Motile sperm domain-containing protein 2 (Mospd2), Rattus norvegicus

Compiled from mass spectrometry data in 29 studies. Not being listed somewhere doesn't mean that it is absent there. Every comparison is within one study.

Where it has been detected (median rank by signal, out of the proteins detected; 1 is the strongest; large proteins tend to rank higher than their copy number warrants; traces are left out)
prostate	#1100 of 3900 (1 study)
NR8383 cells	#1900 of 6000 (1 study)
INS-1E cells	#3100 of 10000 (1 study)
glomerulus	#2500 of 6200 (1 study)
liver	#2000 of 3700 (7 studies, 780 to 2900)
neurointermediate lobe of pituitary	#3000 of 7400 (2 studies, 2800 to 3100)
heart	#3000 of 6700 (1 study)
spinal cord	#3000 of 6900 (2 studies, 2800 to 3200)
R28 cells	#2400 of 4200 (1 study)
INS-1 cells	#2700 of 4600 (1 study)
astrocytes	#2400 of 3700 (1 study)
trigeminal ganglion	#2900 of 4800 (1 study)
kidney tubules	#3300 of 5900 (1 study)
submandibular gland	#3000 of 4700 (1 study)
hippocampus	#3700 of 7300 (2 studies, 2800 to 4700)
cultured neuronal cells	#3600 of 6300 (1 study)
kidney	#4000 of 7600 (2 studies, 2800 to 5100)
bone marrow mesenchymal stromal cells	#4800 of 7300 (1 study)
primitive heart tube	#5000 of 7100 (1 study)
heart primordium	#5000 of 7200 (1 study)

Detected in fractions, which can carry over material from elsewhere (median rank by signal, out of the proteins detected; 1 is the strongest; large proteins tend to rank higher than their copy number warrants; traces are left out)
L6 myoblasts, membranes	#1100 of 6200 (1 study)
INS-1E cells, membranes	#2200 of 9300 (1 study)

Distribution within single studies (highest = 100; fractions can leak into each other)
fractions of INS-1E cells: membranes 100, whole 67, nucleus 24, cytoplasm 13

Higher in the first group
angiotumoroids of primary rat breast tumor cells co-cultured with adipose-derived microvascular fragments in low-attachment culture vs spheroids of rat adipose-derived microvascular fragments grown in low-attachment culture; angiotumoroid (tumor cells plus microvascular fragments) vs microvascular fragment spheroid: 1.7x (n=4)

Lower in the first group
membrane-enriched fraction of rat L6 myoblast cell line differentiated into myotubes; 3 days of differentiation vs undifferentiated myoblasts: 1.5x (n=3)
membrane-enriched fraction of rat L6 myoblast cell line differentiated into myotubes; 7-day myotubes vs undifferentiated myoblasts: 1.7x (n=3)

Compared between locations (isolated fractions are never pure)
Rattus norvegicus INS-1E cells; cytoplasm vs total lysate: 6.8x lower (n=3)
Rattus norvegicus INS-1E cells; nucleus vs total lysate: 2.9x lower (n=3)
Rattus norvegicus; tubules vs glomeruli, after ex vivo perifusion: 2.3x lower (n=3)